Nucleosome assembly protein (C4B63_351g6), Trypanosoma cruzi [A0A2V2UH14]

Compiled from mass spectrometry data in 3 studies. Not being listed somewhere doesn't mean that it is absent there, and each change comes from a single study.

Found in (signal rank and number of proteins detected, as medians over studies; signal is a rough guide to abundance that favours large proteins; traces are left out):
- cultured cells (Trypanosoma cruzi with Rattus norvegicus): no. 570 of 3100 (1 study)
- cultured cells: no. 730 of 3200 (1 study)
- trypomastigotes: no. 820 of 2300 (1 study)

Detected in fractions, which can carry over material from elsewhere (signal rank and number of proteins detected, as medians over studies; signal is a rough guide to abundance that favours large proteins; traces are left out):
- cultured cells, soluble fraction: no. 390 of 2000 (1 study)

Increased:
- amastigotes vs epimastigotes, in Trypanosoma cruzi Sylvio X10 amastigotes purified from infected H9-C2 cardiomyocyte cultures vs Trypanosoma cruzi Sylvio X10 epimastigotes from axenic culture: 1.3x (n=4)